Title: nuoB, NADH-quinone oxidoreductase subunit B in Bordetella pertussis

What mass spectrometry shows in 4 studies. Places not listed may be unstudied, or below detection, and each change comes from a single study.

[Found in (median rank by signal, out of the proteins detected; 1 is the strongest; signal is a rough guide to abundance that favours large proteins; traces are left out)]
  cultured cells  rank 530 of 1500 (4 studies, 330 to 660)

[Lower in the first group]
  iron-depleted vs iron-replete medium, wild type — Bordetella pertussis Tohama I cultured in Steiner-Scholte medium — quantified only in WT iron-replete (n=4)
  iron-depleted vs iron-replete medium, hfq mutant — Bordetella pertussis Tohama I cultured in Steiner-Scholte medium — quantified only in hfq mutant iron-replete (n=4)